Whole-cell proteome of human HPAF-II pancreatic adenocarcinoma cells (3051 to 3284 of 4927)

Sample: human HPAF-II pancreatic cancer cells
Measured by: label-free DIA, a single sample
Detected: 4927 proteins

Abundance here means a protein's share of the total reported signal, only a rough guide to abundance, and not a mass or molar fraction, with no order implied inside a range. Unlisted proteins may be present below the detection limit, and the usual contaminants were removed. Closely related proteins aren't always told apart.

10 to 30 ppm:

| gene name | accession | protein name |
| --- | --- | --- |
| ABRAXAS2 | Q15018 | BRISC complex subunit Abraxas 2 |
| ACP2 | P11117 | Lysosomal acid phosphatase |
| ACTR10 | Q9NZ32 | Actin-related protein 10 |
| AFG2A | Q8NB90 | ATPase family gene 2 protein homolog A |
| AKAP1 | Q92667 | A-kinase anchor protein 1, mitochondrial |
| AKAP13 | Q12802 | A-kinase anchor protein 13 |
| AKAP8 | O43823 | A-kinase anchor protein 8 |
| ALDH4A1 | P30038 | Delta-1-pyrroline-5-carboxylate dehydrogenase, mitochondrial |
| ALG2 | Q9H553 | Alpha-1,3/1,6-mannosyltransferase ALG2 |
| ALG6 | Q9Y672 | Dolichyl pyrophosphate Man9GlcNAc2 alpha-1,3-glucosyltransferase |
| ANKHD1 | Q8IWZ3 | Ankyrin repeat and KH domain-containing protein 1 |
| ANO6 | Q4KMQ2 | Anoctamin-6 |
| AP1S3 | Q96PC3 | AP-1 complex subunit sigma-3 |
| APIP | Q96GX9 | Methylthioribulose-1-phosphate dehydratase |
| APOBEC3B | Q9UH17 | DNA dC->dU-editing enzyme APOBEC-3B |
| ARHGAP27 | Q6ZUM4 | Rho GTPase-activating protein 27 |
| ARHGDIB | P52566 | Rho GDP-dissociation inhibitor 2 |
| ARMCX3 | Q9UH62 | Armadillo repeat-containing X-linked protein 3 |
| ATP2C1 | P98194 | Calcium-transporting ATPase type 2C member 1 |
| ATP6V1F | Q16864 | V-type proton ATPase subunit F |
| ATPAF2 | Q8N5M1 | ATP synthase mitochondrial F1 complex assembly factor 2 |
| AUP1 | Q9Y679 | Lipid droplet-regulating VLDL assembly factor AUP1 |
| BAZ2A | Q9UIF9 | Bromodomain adjacent to zinc finger domain protein 2A |
| BCKDHA | P12694 | 2-oxoisovalerate dehydrogenase subunit alpha, mitochondrial |
| BCL10 | O95999 | B-cell lymphoma/leukemia 10 |
| BST2 | Q10589 | Bone marrow stromal antigen 2 |
| C8orf33 | Q9H7E9 | UPF0488 protein C8orf33 |
| C9orf78 | Q9NZ63 | Splicing factor C9orf78 |
| CAMK2G | Q13555 | Calcium/calmodulin-dependent protein kinase type II subunit gamma |
| CARMIL1 | Q5VZK9 | F-actin-uncapping protein LRRC16A |
| CBL | P22681 | E3 ubiquitin-protein ligase CBL |
| CCDC86 | Q9H6F5 | Coiled-coil domain-containing protein 86 |
| CCNK | O75909 | Cyclin-K |
| CDIPT | O14735 | CDP-diacylglycerol--inositol 3-phosphatidyltransferase |
| CDK2 | P24941 | Cyclin-dependent kinase 2 |
| CENPV | Q7Z7K6 | Centromere protein V |
| CEPT1 | Q9Y6K0 | Choline/ethanolaminephosphotransferase 1 |
| CFDP1 | Q9UEE9 | Craniofacial development protein 1 |
| CLDN3 | O15551 | Claudin-3 |
| CLPTM1 | O96005 | Putative lipid scramblase CLPTM1 |
| COG1 | Q8WTW3 | Conserved oligomeric Golgi complex subunit 1 |
| COG5 | Q9UP83 | Conserved oligomeric Golgi complex subunit 5 |
| CTCF | P49711 | Transcriptional repressor CTCF |
| CTPS2 | Q9NRF8 | CTP synthase 2 |
| DAGLB | Q8NCG7 | Diacylglycerol lipase-beta |
| DCAF8 | Q5TAQ9 | DDB1- and CUL4-associated factor 8 |
| DCTD | P32321 | Deoxycytidylate deaminase |
| DCTN4 | Q9UJW0 | Dynactin subunit 4 |
| DCTN6 | O00399 | Dynactin subunit 6 |
| DDX10 | Q13206 | Probable ATP-dependent RNA helicase DDX10 |
| DDX20 | Q9UHI6 | Probable ATP-dependent RNA helicase DDX20 |
| DIS3L2 | Q8IYB7 | DIS3-like exonuclease 2 |
| DRG2 | P55039 | Developmentally-regulated GTP-binding protein 2 |
| DUSP23 | Q9BVJ7 | Dual specificity protein phosphatase 23 |
| DYNLT3 | P51808 | Dynein light chain Tctex-type 3 |
| EHHADH | Q08426 | Peroxisomal bifunctional enzyme |
| ELP2 | Q6IA86 | Elongator complex protein 2 |
| ELP3 | Q9H9T3 | Elongator complex protein 3 |
| ERC1 | Q8IUD2 | ELKS/Rab6-interacting/CAST family member 1 |
| ERCC6L | Q2NKX8 | DNA excision repair protein ERCC-6-like |
| ESF1 | Q9H501 | ESF1 homolog |
| EXOSC5 | Q9NQT4 | Exosome complex component RRP46 |
| FAHD1 | Q6P587 | Oxaloacetate tautomerase FAHD1, mitochondrial |
| FKBP5 | Q13451 | Peptidyl-prolyl cis-trans isomerase FKBP5 |
| FTO | Q9C0B1 | Alpha-ketoglutarate-dependent dioxygenase FTO |
| FUCA2 | Q9BTY2 | Plasma alpha-L-fucosidase |
| FUT8 | Q9BYC5 | Alpha-(1,6)-fucosyltransferase |
| G6PC3 | Q9BUM1 | Glucose-6-phosphatase 3 |
| GGPS1 | O95749 | Geranylgeranyl pyrophosphate synthase |
| GGT1 | P19440 | Glutathione hydrolase 1 proenzyme |
| GLMN | Q92990 | Glomulin |
| GNL2 | Q13823 | Nucleolar GTP-binding protein 2 |
| GOLIM4 | O00461 | Golgi integral membrane protein 4 |
| GSK3B | P49841 | Glycogen synthase kinase-3 beta |
| GSPT2 | Q8IYD1 | Eukaryotic peptide chain release factor GTP-binding subunit ERF3B |
| GTPBP1 | O00178 | GTP-binding protein 1 |
| HAT1 | O14929 | Histone acetyltransferase type B catalytic subunit |
| HDHD2 | Q9H0R4 | Haloacid dehalogenase-like hydrolase domain-containing protein 2 |
| HIKESHI | Q53FT3 | Protein Hikeshi |
| INPPL1 | O15357 | Phosphatidylinositol 3,4,5-trisphosphate 5-phosphatase 2 |
| INTS1 | Q8N201 | Integrator complex subunit 1 |
| INTS13 | Q9NVM9 | Integrator complex subunit 13 |
| IPO8 | O15397 | Importin-8 |
| IRF3 | Q14653 | Interferon regulatory factor 3 |
| ISYNA1 | Q9NPH2 | Inositol-3-phosphate synthase 1 |
| ITGB5 | P18084 | Integrin beta-5 |
| KIF3A | Q9Y496 | Kinesin-like protein KIF3A |
| LACTB | P83111 | Serine beta-lactamase-like protein LACTB, mitochondrial |
| LAMC1 | P11047 | Laminin subunit gamma-1 |
| LCN2 | P80188 | Neutrophil gelatinase-associated lipocalin |
| LEO1 | Q8WVC0 | RNA polymerase-associated protein LEO1 |
| LMAN2L | Q9H0V9 | VIP36-like protein |
| LRP1 | Q07954 | Prolow-density lipoprotein receptor-related protein 1 |
| LRRC40 | Q9H9A6 | Leucine-rich repeat-containing protein 40 |
| LSM1 | O15116 | U6 snRNA-associated Sm-like protein LSm1 |
| LSM14A | Q8ND56 | Protein LSM14 homolog A |
| LTN1 | O94822 | E3 ubiquitin-protein ligase listerin |
| MAGED2 | Q9UNF1 | Melanoma-associated antigen D2 |
| MAK16 | Q9BXY0 | Protein MAK16 homolog |
| MAP4K5 | Q9Y4K4 | Mitogen-activated protein kinase kinase kinase kinase 5 |
| MAPRE3 | Q9UPY8 | Microtubule-associated protein RP/EB family member 3 |
| MELTF | P08582 | Melanotransferrin |
| MOGS | Q13724 | Mannosyl-oligosaccharide glucosidase |
| MOSPD2 | Q8NHP6 | Motile sperm domain-containing protein 2 |
| MRPL11 | Q9Y3B7 | Large ribosomal subunit protein uL11m |
| MRPL14 | Q6P1L8 | Large ribosomal subunit protein uL14m |
| MRPL18 | Q9H0U6 | Large ribosomal subunit protein uL18m |
| MRPL20 | Q9BYC9 | Large ribosomal subunit protein bL20m |
| MRPL24 | Q96A35 | Large ribosomal subunit protein uL24m |
| MRPS12 | O15235 | Small ribosomal subunit protein uS12m |
| MRPS14 | O60783 | Small ribosomal subunit protein uS14m |
| MRPS18A | Q9NVS2 | Large ribosomal subunit protein mL66 |
| NAA20 | P61599 | N-alpha-acetyltransferase 20 |
| NAA35 | Q5VZE5 | N-alpha-acetyltransferase 35, NatC auxiliary subunit |
| NBAS | A2RRP1 | NBAS subunit of NRZ tethering complex |
| NDUFA3 | O95167 | NADH dehydrogenase [ubiquinone] 1 alpha subcomplex subunit 3 |
| NDUFAF7 | Q7L592 | Protein arginine methyltransferase NDUFAF7, mitochondrial |
| NDUFB7 | P17568 | NADH dehydrogenase [ubiquinone] 1 beta subcomplex subunit 7 |
| NDUFB8 | O95169 | NADH dehydrogenase [ubiquinone] 1 beta subcomplex subunit 8, mitochondrial |
| NEMP1 | O14524 | Nuclear envelope integral membrane protein 1 |
| NIF3L1 | Q9GZT8 | NIF3-like protein 1 |
| NIPSNAP3A | Q9UFN0 | Protein NipSnap homolog 3A |
| NME3 | Q13232 | Nucleoside diphosphate kinase 3 |
| NPM3 | O75607 | Nucleoplasmin-3 |
| NT5C | Q8TCD5 | 5'(3')-deoxyribonucleotidase, cytosolic type |
| NUDCD3 | Q8IVD9 | NudC domain-containing protein 3 |
| NUDT19 | A8MXV4 | Acyl-coenzyme A diphosphatase NUDT19 |
| OPTN | Q96CV9 | Optineurin |
| OTUD6B | Q8N6M0 | Deubiquitinase OTUD6B |
| P4HA2 | O15460 | Prolyl 4-hydroxylase subunit alpha-2 |
| PACS1 | Q6VY07 | Phosphofurin acidic cluster sorting protein 1 |
| PACSIN3 | Q9UKS6 | Protein kinase C and casein kinase substrate in neurons protein 3 |
| PAF1 | Q8N7H5 | RNA polymerase II-associated factor 1 homolog |
| PARL | Q9H300 | Presenilin-associated rhomboid-like protein, mitochondrial |
| PBRM1 | Q86U86 | Protein polybromo-1 |
| PCBP3 | P57721 | Poly(rC)-binding protein 3 |
| PFN2 | P35080 | Profilin-2 |
| PHC2 | Q8IXK0 | Polyhomeotic-like protein 2 |
| PHIP | Q8WWQ0 | PH-interacting protein |
| PIGT | Q969N2 | GPI-anchor transamidase component PIGT |
| PLEKHA7 | Q6IQ23 | Pleckstrin homology domain-containing family A member 7 |
| PLEKHF2 | Q9H8W4 | Pleckstrin homology domain-containing family F member 2 |
| PLPP2 | O43688 | Phospholipid phosphatase 2 |
| POLR1D | P0DPB6 | DNA-directed RNA polymerases I and III subunit RPAC2 |
| POMP | Q9Y244 | Proteasome maturation protein |
| POP7 | O75817 | Ribonuclease P protein subunit p20 |
| PPIL3 | Q9H2H8 | Peptidyl-prolyl cis-trans isomerase-like 3 |
| PPP1CC | P36873 | Serine/threonine-protein phosphatase PP1-gamma catalytic subunit |
| PPP3R1 | P63098 | Calcineurin subunit B type 1 |
| PRIM1 | P49642 | DNA primase small subunit |
| PRPSAP1 | Q14558 | Phosphoribosyl pyrophosphate synthase-associated protein 1 |
| PTGR2 | Q8N8N7 | Prostaglandin reductase 2 |
| PTK7 | Q13308 | Inactive tyrosine-protein kinase 7 |
| PTPN23 | Q9H3S7 | Tyrosine-protein phosphatase non-receptor type 23 |
| RAB34 | Q9BZG1 | Ras-related protein Rab-34 |
| RAB5A | P20339 | Ras-related protein Rab-5A |
| RABIF | P47224 | Guanine nucleotide exchange factor MSS4 |
| RABL6 | Q3YEC7 | Rab-like protein 6 |
| RACGAP1 | Q9H0H5 | Rac GTPase-activating protein 1 |
| RBM26 | Q5T8P6 | RNA-binding protein 26 |
| RCC1L | Q96I51 | RCC1-like G exchanging factor-like protein |
| RETREG3 | Q86VR2 | Reticulophagy regulator 3 |
| RFC1 | P35251 | Replication factor C subunit 1 |
| RFT1 | Q96AA3 | Man(5)GlcNAc(2)-PP-dolichol translocation protein RFT1 |
| RHOT1 | Q8IXI2 | Mitochondrial Rho GTPase 1 |
| RIPK1 | Q13546 | Receptor-interacting serine/threonine-protein kinase 1 |
| RNF126 | Q9BV68 | E3 ubiquitin-protein ligase RNF126 |
| RP2 | O75695 | Protein XRP2 |
| RPE | Q96AT9 | Ribulose-phosphate 3-epimerase |
| RPL26L1 | Q9UNX3 | Ribosomal protein uL24-like |
| RPS27L | Q71UM5 | Ribosomal protein eS27-like |
| RRP15 | Q9Y3B9 | RRP15-like protein |
| RTF2 | Q9BY42 | Replication termination factor 2 |
| SARS2 | Q9NP81 | Serine--tRNA ligase, mitochondrial |
| SCRN2 | Q96FV2 | Secernin-2 |
| SEC24A | O95486 | Protein transport protein Sec24A |
| SEC24B | O95487 | Protein transport protein Sec24B |
| SEC24D | O94855 | Protein transport protein Sec24D |
| SETD7 | Q8WTS6 | Histone-lysine N-methyltransferase SETD7 |
| SF3B6 | Q9Y3B4 | Splicing factor 3B subunit 6 |
| SFT2D2 | O95562 | Vesicle transport protein SFT2B |
| SH3BGRL2 | Q9UJC5 | SH3 domain-binding glutamic acid-rich-like protein 2 |
| SLC35A4 | L0R6Q1 | SLC35A4 upstream open reading frame protein |
| SLC35B2 | Q8TB61 | Adenosine 3'-phospho 5'-phosphosulfate transporter 1 |
| SLC35F6 | Q8N357 | Solute carrier family 35 member F6 |
| SMARCA1 | P28370 | SWI/SNF-related matrix-associated actin-dependent regulator of chromatin subfamily A member 1 |
| SMARCC1 | Q92922 | SWI/SNF complex subunit SMARCC1 |
| SMARCE1 | Q969G3 | SWI/SNF-related matrix-associated actin-dependent regulator of chromatin subfamily E member 1 |
| SMNDC1 | O75940 | Survival of motor neuron-related-splicing factor 30 |
| SMPDL3B | Q92485 | Acid sphingomyelinase-like phosphodiesterase 3b |
| SPECC1L | Q69YQ0 | Cytospin-A |
| SPG21 | Q9NZD8 | Maspardin |
| SPRY4 | Q9C004 | Protein sprouty homolog 4 |
| SQLE | Q14534 | Squalene monooxygenase |
| SRSF4 | Q08170 | Serine/arginine-rich splicing factor 4 |
| SRXN1 | Q9BYN0 | Sulfiredoxin-1 |
| STEAP2 | Q8NFT2 | Metalloreductase STEAP2 |
| STING1 | Q86WV6 | Stimulator of interferon genes protein |
| STX18 | Q9P2W9 | Syntaxin-18 |
| SURF6 | O75683 | Surfeit locus protein 6 |
| SYVN1 | Q86TM6 | E3 ubiquitin-protein ligase synoviolin |
| TAP2 | Q03519 | Antigen peptide transporter 2 |
| TBC1D9B | Q66K14 | TBC1 domain family member 9B |
| TBCE | Q15813 | Tubulin-specific chaperone E |
| TEAD1 | P28347 | Transcriptional enhancer factor TEF-1 |
| TEX264 | Q9Y6I9 | Testis-expressed protein 264 |
| THUMPD3 | Q9BV44 | tRNA (guanine(6)-N(2))-methyltransferase THUMP3 |
| TIGAR | Q9NQ88 | Fructose-2,6-bisphosphatase TIGAR |
| TMC4 | Q7Z404 | Voltage-gated chloride channel TMC4 |
| TMEM209 | Q96SK2 | Transmembrane protein 209 |
| TMTC3 | Q6ZXV5 | Protein O-mannosyl-transferase TMTC3 |
| TRAPPC1 | Q9Y5R8 | Trafficking protein particle complex subunit 1 |
| TRIAP1 | O43715 | TP53-regulated inhibitor of apoptosis 1 |
| TRIM16 | O95361 | Tripartite motif-containing protein 16 |
| TRMT1L | Q7Z2T5 | tRNA (guanine(27)-N(2))-dimethyltransferase |
| TSPAN6 | O43657 | Tetraspanin-6 |
| TUBGCP2 | Q9BSJ2 | Gamma-tubulin complex component 2 |
| TXNL4A | P83876 | Thioredoxin-like protein 4A |
| UBE2R2 | Q712K3 | Ubiquitin-conjugating enzyme E2 R2 |
| UPF3B | Q9BZI7 | Regulator of nonsense transcripts 3B |
| UQCC2 | Q9BRT2 | Ubiquinol-cytochrome c reductase complex assembly factor 2 |
| UTP3 | Q9NQZ2 | Something about silencing protein 10 |
| VCPIP1 | Q96JH7 | Deubiquitinating protein VCPIP1 |
| VPS4A | Q9UN37 | Vacuolar protein sorting-associated protein 4A |
| VPS50 | Q96JG6 | Syndetin |
| VTI1A | Q96AJ9 | Vesicle transport through interaction with t-SNAREs homolog 1A |
| WASL | O00401 | Actin nucleation-promoting factor WASL |
| WDR45B | Q5MNZ6 | WD repeat domain phosphoinositide-interacting protein 3 |
| WLS | Q5T9L3 | Protein wntless homolog |
| WNK1 | Q9H4A3 | Serine/threonine-protein kinase WNK1 |
| WTAP | Q15007 | Pre-mRNA-splicing regulator WTAP |
| XPO5 | Q9HAV4 | Exportin-5 |
| YME1L1 | Q96TA2 | ATP-dependent zinc metalloprotease YME1L1 |
| ZCCHC8 | Q6NZY4 | Zinc finger CCHC domain-containing protein 8 |